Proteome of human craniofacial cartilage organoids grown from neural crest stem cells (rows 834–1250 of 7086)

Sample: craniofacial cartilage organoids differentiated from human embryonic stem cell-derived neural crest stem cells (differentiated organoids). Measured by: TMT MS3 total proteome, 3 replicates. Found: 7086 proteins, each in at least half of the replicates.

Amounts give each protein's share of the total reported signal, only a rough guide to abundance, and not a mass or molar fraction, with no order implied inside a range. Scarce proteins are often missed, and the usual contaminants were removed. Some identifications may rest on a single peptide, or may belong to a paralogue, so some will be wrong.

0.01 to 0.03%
• ABCB6 ATP-binding cassette sub-family B member 6
• ABCE1 ATP-binding cassette sub-family E member 1
• ACACA Acetyl-CoA carboxylase 1
• ACOT7 Cytosolic acyl coenzyme A thioester hydrolase
• ACTR2 Actin-related protein 2
• ACTR3 Actin-related protein 3
• ADAM17 Disintegrin and metalloproteinase domain-containing protein 17
• ADAMTS4 A disintegrin and metalloproteinase with thrombospondin motifs 4
• ADD1 Alpha-adducin
• ADD3 Gamma-adducin
• AK3 GTP:AMP phosphotransferase AK3, mitochondrial
• ALCAM CD166 antigen
• ANP32E Acidic leucine-rich nuclear phosphoprotein 32 family member E
• APMAP Adipocyte plasma membrane-associated protein
• APOL2 Apolipoprotein L2
• APOOL MICOS complex subunit MIC27
• AQR RNA helicase aquarius
• ARF6 ADP-ribosylation factor 6
• ARHGDIA Rho GDP-dissociation inhibitor 1
• ARHGEF2 Rho guanine nucleotide exchange factor 2
• ARL6IP1 ADP-ribosylation factor-like protein 6-interacting protein 1
• ARPC2 Actin-related protein 2/3 complex subunit 2
• ARPC5 Actin-related protein 2/3 complex subunit 5
• ARSA Arylsulfatase A
• ARSB Arylsulfatase B
• ASCC3 Activating signal cointegrator 1 complex subunit 3
• ASMTL Probable bifunctional dTTP/UTP pyrophosphatase/methyltransferase protein
• ATAD3B ATPase family AAA domain-containing protein 3B
• ATAT1 Alpha-tubulin N-acetyltransferase 1
• ATG3 Ubiquitin-like-conjugating enzyme ATG3
• ATP1B1 Sodium/potassium-transporting ATPase subunit beta-1
• ATP5PO ATP synthase peripheral stalk subunit OSCP, mitochondrial
• ATP6V1B2 V-type proton ATPase subunit B, brain isoform
• AUH Methylglutaconyl-CoA hydratase, mitochondrial
• BCKDHB 2-oxoisovalerate dehydrogenase subunit beta, mitochondrial
• BLMH Bleomycin hydrolase
• BPHL Serine hydrolase BPHL
• BSG Basigin
• C1QBP Complement component 1 Q subcomponent-binding protein, mitochondrial
• C1QTNF4 Complement C1q tumor necrosis factor-related protein 4
• CAMK1D Calcium/calmodulin-dependent protein kinase type 1D
• CAP2 Adenylyl cyclase-associated protein 2
• CAPN1 Calpain-1 catalytic subunit
• CAPN5 Calpain-5
• CAPZA2 F-actin-capping protein subunit alpha-2
• CAPZB F-actin-capping protein subunit beta
• CARS1 Cysteine--tRNA ligase, cytoplasmic
• CASQ2 Calsequestrin-2
• CCAR1 Cell division cycle and apoptosis regulator protein 1
• CCDC80 Coiled-coil domain-containing protein 80
• CHCHD3 MICOS complex subunit MIC19
• CHID1 Chitinase domain-containing protein 1
• CISD1 CDGSH iron-sulfur domain-containing protein 1
• CLASP2 CLIP-associating protein 2
• CLIC1 Chloride intracellular channel protein 1
• CMAS N-acylneuraminate cytidylyltransferase
• CMBL Carboxymethylenebutenolidase homolog
• CMPK1 UMP-CMP kinase
• CMTM3 CKLF-like MARVEL transmembrane domain-containing protein 3
• CNDP2 Cytosolic non-specific dipeptidase
• CNPY4 Protein canopy homolog 4
• COASY Bifunctional coenzyme A synthase
• COLGALT1 Procollagen galactosyltransferase 1
• CORO1C Coronin-1C
• CORO2B Coronin-2B
• CORO7 Coronin-7
• COX7C Cytochrome c oxidase subunit 7C, mitochondrial
• CPNE1 Copine-1
• CPNE2 Copine-2
• CRAT Carnitine O-acetyltransferase
• CRISPLD1 Cysteine-rich secretory protein LCCL domain-containing 1
• CS Citrate synthase, mitochondrial
• CTNND1 Catenin delta-1
• CTPS1 CTP synthase 1
• CUL5 Cullin-5
• DDB1 DNA damage-binding protein 1
• DDX23 Probable ATP-dependent RNA helicase DDX23
• DDX24 ATP-dependent RNA helicase DDX24
• DDX41 Probable ATP-dependent RNA helicase DDX41
• DECR1 2,4-dienoyl-CoA reductase [(3E)-enoyl-CoA-producing], mitochondrial
• DES Desmin
• DHCR24 Delta(24)-sterol reductase
• DIP2B Disco-interacting protein 2 homolog B
• DIS3 Exosome complex exonuclease RRP44
• DLST Dihydrolipoyllysine-residue succinyltransferase component of 2-oxoglutarate dehydrogenase complex, mitochondrial
• DMD Dystrophin
• DNAJA2 DnaJ homolog subfamily A member 2
• DNAJB1 DnaJ homolog subfamily B member 1
• DNAJB11 DnaJ homolog subfamily B member 11
• DNAJC5 DnaJ homolog subfamily C member 5
• DNM1L Dynamin-1-like protein
• DNM3 Dynamin-3
• DTYMK Thymidylate kinase
• DUSP3 Dual specificity protein phosphatase 3
• EDC4 Enhancer of mRNA-decapping protein 4
• EFTUD2 116 kDa U5 small nuclear ribonucleoprotein component
• EHD2 EH domain-containing protein 2
• EHD4 EH domain-containing protein 4
• EIF2AK2 Interferon-induced, double-stranded RNA-activated protein kinase
• EIF2B1 Translation initiation factor eIF2B subunit alpha
• EIF3B Eukaryotic translation initiation factor 3 subunit B
• EIF3L Eukaryotic translation initiation factor 3 subunit L
• EIF3M Eukaryotic translation initiation factor 3 subunit M
• ELMOD2 ELMO domain-containing protein 2
• ELOB Elongin-B
• EMC1 ER membrane protein complex subunit 1
• EMC3 ER membrane protein complex subunit 3
• EMC7 Endoplasmic reticulum membrane protein complex subunit 7
• EPPK1 Epiplakin
• EPYC Epiphycan
• ERC1 ELKS/Rab6-interacting/CAST family member 1
• ERLIN2 Erlin-2
• ERO1A ERO1-like protein alpha
• ESD S-formylglutathione hydrolase
• ESYT1 Extended synaptotagmin-1
• EXOC1 Exocyst complex component 1
• EXOC4 Exocyst complex component 4
• EXOC5 Exocyst complex component 5
• EXTL2 Exostosin-like 2
• FAHD1 Oxaloacetate tautomerase FAHD1, mitochondrial
• FAHD2A Oxaloacetate tautomerase FAHD2A, mitochondrial
• FAT1 Protocadherin Fat 1
• FBLN1 Fibulin-1
• FBXO2 F-box only protein 2
• FECH Ferrochelatase, mitochondrial
• FGFBP3 Fibroblast growth factor-binding protein 3
• FKBP8 Peptidyl-prolyl cis-trans isomerase FKBP8
• FUT8 Alpha-(1,6)-fucosyltransferase
• GAA Lysosomal alpha-glucosidase
• GAPVD1 GTPase-activating protein and VPS9 domain-containing protein 1
• GART Trifunctional purine biosynthetic protein adenosine-3
• GATD3 Glutamine amidotransferase-like class 1 domain-containing protein 3, mitochondrial
• GDE1 Glycerophosphodiester phosphodiesterase 1
• GDI2 Rab GDP dissociation inhibitor beta
• GDPD1 Lysophospholipase D GDPD1
• GET3 ATPase GET3
• GFM1 Elongation factor G, mitochondrial
• GK Glycerol kinase
• GMPPA Mannose-1-phosphate guanylyltransferase regulatory subunit alpha
• GMPPB Mannose-1-phosphate guanylyltransferase catalytic subunit beta
• GNL3 Guanine nucleotide-binding protein-like 3
• GNPAT Dihydroxyacetone phosphate acyltransferase
• GNPDA1 Glucosamine-6-phosphate deaminase 1
• GORASP2 Golgi reassembly-stacking protein 2
• GOT1 Aspartate aminotransferase, cytoplasmic
• GPNMB Transmembrane glycoprotein NMB
• GPX4 Phospholipid hydroperoxide glutathione peroxidase GPX4
• GPX7 Glutathione peroxidase 7
• GRPEL1 GrpE protein homolog 1, mitochondrial
• GSDME Gasdermin-E
• GSTO1 Glutathione S-transferase omega-1
• GSTP1 Glutathione S-transferase P
• GTF3C4 General transcription factor 3C polypeptide 4
• GTPBP4 GTP-binding protein 4
• H1-10 Histone H1.10
• HEATR1 HEAT repeat-containing protein 1
• HGF Hepatocyte growth factor
• HIBCH 3-hydroxyisobutyryl-CoA hydrolase, mitochondrial
• HINT1 Adenosine 5'-monophosphoramidase HINT1
• HLA-DRB1 HLA class II histocompatibility antigen, DRB1 beta chain
• HMGCL Hydroxymethylglutaryl-CoA lyase, mitochondrial
• HMGCS1 Hydroxymethylglutaryl-CoA synthase, cytoplasmic
• HNRNPA0 Heterogeneous nuclear ribonucleoprotein A0
• HSD17B12 Very-long-chain 3-oxoacyl-CoA reductase
• HSPA13 Heat shock 70 kDa protein 13
• HSPA14 Heat shock 70 kDa protein 14
• IDUA Alpha-L-iduronidase
• IGFBP5 Insulin-like growth factor-binding protein 5
• ILK Scaffold protein ILK
• INHBE Inhibin beta E chain
• IPO7 Importin-7
• ITPA Inosine triphosphate pyrophosphatase
• JAM2 Junctional adhesion molecule B
• KARS1 Lysine--tRNA ligase
• KIF1A Kinesin-like protein KIF1A
• KIF2A Kinesin-like protein KIF2A
• KLC4 Kinesin light chain 4
• KPNB1 Importin subunit beta-1
• L3HYPDH Trans-3-hydroxy-L-proline dehydratase
• LAP3 Cytosol aminopeptidase
• LCMT1 Leucine carboxyl methyltransferase 1
• LIPG Endothelial lipase
• LMAN1 Protein ERGIC-53
• LRRC47 Leucine-rich repeat-containing protein 47
• LRRC57 Leucine-rich repeat-containing protein 57
• LSM2 U6 snRNA-associated Sm-like protein LSm2
• LTN1 E3 ubiquitin-protein ligase listerin
• MAGOHB Protein mago nashi homolog 2
• MAN1A1 Mannosyl-oligosaccharide 1,2-alpha-mannosidase IA
• MAP2K2 Dual specificity mitogen-activated protein kinase kinase 2
• MAP2K4 Dual specificity mitogen-activated protein kinase kinase 4
• MAPK3 Mitogen-activated protein kinase 3
• MAPRE3 Microtubule-associated protein RP/EB family member 3
• MAPT Microtubule-associated protein tau
• MAT2A S-adenosylmethionine synthase isoform type-2
• MBOAT7 Membrane-bound acylglycerophosphatidylinositol O-acyltransferase MBOAT7
• MCCC1 Methylcrotonoyl-CoA carboxylase subunit alpha, mitochondrial
• MDK Midkine
• MECP2 Methyl-CpG-binding protein 2
• MFN2 Mitofusin-2
• MGST1 Microsomal glutathione S-transferase 1
• MLEC Malectin
• MME Neprilysin
• MMP2 72 kDa type IV collagenase
• MMUT Methylmalonyl-CoA mutase, mitochondrial
• MON2 Protein MON2 homolog
• MOXD1 DBH-like monooxygenase protein 1
• MRPL11 Large ribosomal subunit protein uL11m
• MRPL3 Large ribosomal subunit protein uL3m
• MRPL39 Large ribosomal subunit protein mL39
• MRPS22 Small ribosomal subunit protein mS22
• MT3 Metallothionein-3
• MTA1 Metastasis-associated protein MTA1
• MTCH2 Mitochondrial carrier homolog 2
• MTCL3 Microtubule cross-linking factor 3
• MTHFD1L Monofunctional C1-tetrahydrofolate synthase, mitochondrial
• MTRES1 Mitochondrial transcription rescue factor 1
• MTX2 Metaxin-2
• MYBBP1A Myb-binding protein 1A
• MYH1 Myosin-1
• NAA50 N-alpha-acetyltransferase 50
• NAGK N-acetyl-D-glucosamine kinase
• NAP1L4 Nucleosome assembly protein 1-like 4
• NAPA Alpha-soluble NSF attachment protein
• NARS1 Asparagine--tRNA ligase, cytoplasmic
• NBAS NBAS subunit of NRZ tethering complex
• NCAM2 Neural cell adhesion molecule 2
• NCDN Neurochondrin
• NCLN BOS complex subunit NCLN
• NDUFB11 NADH dehydrogenase [ubiquinone] 1 beta subcomplex subunit 11, mitochondrial
• NDUFB6 NADH dehydrogenase [ubiquinone] 1 beta subcomplex subunit 6
• NDUFS2 NADH dehydrogenase [ubiquinone] iron-sulfur protein 2, mitochondrial
• NDUFV1 NADH dehydrogenase [ubiquinone] flavoprotein 1, mitochondrial
• NGLY1 Peptide-N(4)-(N-acetyl-beta-glucosaminyl)asparagine amidase
• NIBAN2 Protein Niban 2
• NLN Neurolysin, mitochondrial
• NMD3 60S ribosomal export protein NMD3
• NNMT Nicotinamide N-methyltransferase
• NOVA1 RNA-binding protein Nova-1
• NRAS GTPase NRas
• NT5E 5'-nucleotidase
• NTN1 Netrin-1
• NUCB2 Nucleobindin-2
• NUP160 Nuclear pore complex protein Nup160
• OLFML1 Olfactomedin-like protein 1
• OMD Osteomodulin
• OPTN Optineurin
• OSBP Oxysterol-binding protein 1
• OTUB1 Ubiquitin thioesterase OTUB1
• P3H3 Prolyl 3-hydroxylase 3
• PARVA Alpha-parvin
• PC Pyruvate carboxylase, mitochondrial
• PCBP1 Poly(rC)-binding protein 1
• PDGFC Platelet-derived growth factor C
• PDGFRB Platelet-derived growth factor receptor beta
• PDHA1 Pyruvate dehydrogenase E1 component subunit alpha, somatic form, mitochondrial
• PDHB Pyruvate dehydrogenase E1 component subunit beta, mitochondrial
• PDHX Pyruvate dehydrogenase protein X component, mitochondrial
• PDK3 [Pyruvate dehydrogenase (acetyl-transferring)] kinase isozyme 3, mitochondrial
• PDLIM4 PDZ and LIM domain protein 4
• PDP1 [Pyruvate dehydrogenase [acetyl-transferring]]-phosphatase 1, mitochondrial
• PDXK Pyridoxal kinase
• PEA15 Astrocytic phosphoprotein PEA-15
• PFN1 Profilin-1
• PGK2 Phosphoglycerate kinase 2
• PGLS 6-phosphogluconolactonase
• PGRMC2 Membrane-associated progesterone receptor component 2
• PIGS GPI-anchor transamidase component PIGS
• PIK3C3 Phosphatidylinositol 3-kinase catalytic subunit type 3
• PIR Pirin
• PLCD1 1-phosphatidylinositol 4,5-bisphosphate phosphodiesterase delta-1
• PLD3 5'-3' exonuclease PLD3
• PLOD3 Multifunctional procollagen lysine hydroxylase and glycosyltransferase LH3
• PLXNA1 Plexin-A1
• PLXNB2 Plexin-B2
• PMPCA Mitochondrial-processing peptidase subunit alpha
• PMPCB Mitochondrial-processing peptidase subunit beta
• PNPLA8 Calcium-independent phospholipase A2-gamma
• PNPT1 Polyribonucleotide nucleotidyltransferase 1, mitochondrial
• POLR2A DNA-directed RNA polymerase II subunit RPB1
• POR NADPH--cytochrome P450 reductase
• PPP2CB Serine/threonine-protein phosphatase 2A catalytic subunit beta isoform
• PPP2R5D Serine/threonine-protein phosphatase 2A 56 kDa regulatory subunit delta isoform
• PPP6R3 Serine/threonine-protein phosphatase 6 regulatory subunit 3
• PREP Prolyl endopeptidase
• PREX1 Phosphatidylinositol 3,4,5-trisphosphate-dependent Rac exchanger 1 protein
• PRKCA Protein kinase C alpha type
• PRPF6 Pre-mRNA-processing factor 6
• PSMA6 Proteasome subunit alpha type-6
• PSMA7 Proteasome subunit alpha type-7
• PSMC4 26S proteasome regulatory subunit 6B
• PSMD5 26S proteasome non-ATPase regulatory subunit 5
• PSMD6 26S proteasome non-ATPase regulatory subunit 6
• PSPC1 Paraspeckle component 1
• PTGFRN Prostaglandin F2 receptor negative regulator
• PTPN1 Tyrosine-protein phosphatase non-receptor type 1
• PTTG1IP Pituitary tumor-transforming gene 1 protein-interacting protein
• PURB Transcriptional regulator protein Pur-beta
• QARS1 Glutamine--tRNA ligase
• QDPR Dihydropteridine reductase
• RAB15 Ras-related protein Rab-15
• RAB2A Ras-related protein Rab-2A
• RAB31 Ras-related protein Rab-31
• RAB3GAP1 Rab3 GTPase-activating protein catalytic subunit
• RAB5B Ras-related protein Rab-5B
• RAB5C Ras-related protein Rab-5C
• RABGAP1 Rab GTPase-activating protein 1
• RALY RNA-binding protein Raly
• RANGAP1 Ran GTPase-activating protein 1
• RAP1GDS1 Rap1 GTPase-GDP dissociation stimulator 1
• RASA1 Ras GTPase-activating protein 1
• RBM14 RNA-binding protein 14
• RHOG Rho-related GTP-binding protein RhoG
• RHOT2 Mitochondrial Rho GTPase 2
• RPL11 Large ribosomal subunit protein uL5
• RPL15 Large ribosomal subunit protein eL15
• RPL22 Large ribosomal subunit protein eL22
• RPL23A Large ribosomal subunit protein uL23
• RPL28 Large ribosomal subunit protein eL28
• RPL36A Large ribosomal subunit protein eL42
• RPL37A Large ribosomal subunit protein eL43
• RPL7A Large ribosomal subunit protein eL8
• RPS12 Small ribosomal subunit protein eS12
• RPS15A Small ribosomal subunit protein uS8
• RPS17 Small ribosomal subunit protein eS17
• RPS18 Small ribosomal subunit protein uS13
• RPS27L Ribosomal protein eS27-like
• RRAGB Ras-related GTP-binding protein B
• RRM2B Ribonucleoside-diphosphate reductase subunit M2 B
• S100A11 Protein S100-A11
• S100A13 Protein S100-A13
• SACM1L Phosphatidylinositol-3-phosphatase SAC1
• SACS Sacsin
• SARDH Sarcosine dehydrogenase, mitochondrial
• SARS1 Serine--tRNA ligase, cytoplasmic
• SCCPDH Saccharopine dehydrogenase-like oxidoreductase
• SCFD1 Sec1 family domain-containing protein 1
• SCYL1 N-terminal kinase-like protein
• SDF4 45 kDa calcium-binding protein
• SEC16A Protein transport protein Sec16A
• SEC24B Protein transport protein Sec24B
• SEC63 Translocation protein SEC63 homolog
• SELENBP1 Methanethiol oxidase
• SEMA3C Semaphorin-3C
• SEPTIN7 Septin-7
• SH3GLB1 Endophilin-B1
• SH3PXD2B SH3 and PX domain-containing protein 2B
• SLC25A11 Mitochondrial 2-oxoglutarate/malate carrier protein
• SLC25A13 Electrogenic aspartate/glutamate antiporter SLC25A13, mitochondrial
• SLC25A22 Mitochondrial glutamate carrier 1
• SLC25A4 ADP/ATP translocase 1
• SLC27A1 Long-chain fatty acid transport protein 1
• SLC33A1 Acetyl-coenzyme A transporter 1
• SMC2 Structural maintenance of chromosomes protein 2
• SMC4 Structural maintenance of chromosomes protein 4
• SNTB2 Beta-2-syntrophin
• SNX2 Sorting nexin-2
• SNX3 Sorting nexin-3
• SOD1 Superoxide dismutase [Cu-Zn]
• SPART Spartin
• SPOCK2 Testican-2
• SPRYD4 SPRY domain-containing protein 4
• SQLE Squalene monooxygenase
• SRM Spermidine synthase
• SRP54 Signal recognition particle subunit SRP54
• SRPRA Signal recognition particle receptor subunit alpha
• SRRM1 Serine/arginine repetitive matrix protein 1
• SRSF4 Serine/arginine-rich splicing factor 4
• SSBP1 Single-stranded DNA-binding protein, mitochondrial
• SSR4 Translocon-associated protein subunit delta
• STEAP3 Metalloreductase STEAP3
• STRAP Serine-threonine kinase receptor-associated protein
• SUCLA2 Succinate--CoA ligase [ADP-forming] subunit beta, mitochondrial
• SVIL Supervillin
• SYAP1 Synapse-associated protein 1
• SYPL1 Synaptophysin-like protein 1
• SYT1 Synaptotagmin-1
• TBC1D23 TBC1 domain family member 23
• TBCD Tubulin-specific chaperone D
• TFAM Transcription factor A, mitochondrial
• THBS3 Thrombospondin-3
• THSD4 Thrombospondin type-1 domain-containing protein 4
• TMED5 Transmembrane emp24 domain-containing protein 5
• TMEM192 Transmembrane protein 192
• TMEM214 Transmembrane protein 214
• TMX4 Thioredoxin-related transmembrane protein 4
• TOMM40 Mitochondrial import receptor subunit TOM40 homolog
• TPP1 Tripeptidyl-peptidase 1
• TPP2 Tripeptidyl-peptidase 2
• TRA2B Transformer-2 protein homolog beta
• TRAP1 Heat shock protein 75 kDa, mitochondrial
• TRIM2 Tripartite motif-containing protein 2
• TRIO Triple functional domain protein
• TRRAP Transformation/transcription domain-associated protein
• TTC38 Tetratricopeptide repeat protein 38
• TTLL12 Tubulin--tyrosine ligase-like protein 12
• TTYH3 Protein tweety homolog 3
• TUBB6 Tubulin beta-6 chain
• UBA3 NEDD8-activating enzyme E1 catalytic subunit
• UBE2M NEDD8-conjugating enzyme Ubc12
• UMPS Uridine 5'-monophosphate synthase
• UNC119 Protein unc-119 homolog A
• USP48 Ubiquitin carboxyl-terminal hydrolase 48
• UTRN Utrophin
• VAT1L Synaptic vesicle membrane protein VAT-1 homolog-like
• VPS18 Vacuolar protein sorting-associated protein 18 homolog
• VPS26A Vacuolar protein sorting-associated protein 26A
• VPS36 Vacuolar protein-sorting-associated protein 36
• VPS4B Vacuolar protein sorting-associated protein 4B
• VPS50 Syndetin
• VTA1 Vacuolar protein sorting-associated protein VTA1 homolog
• WDR37 WD repeat-containing protein 37
• WNT7A Protein Wnt-7a
• XPC DNA repair protein complementing XP-C cells
• XPOT Exportin-T
• XXYLT1 Xyloside xylosyltransferase 1
• YWHAQ 14-3-3 protein theta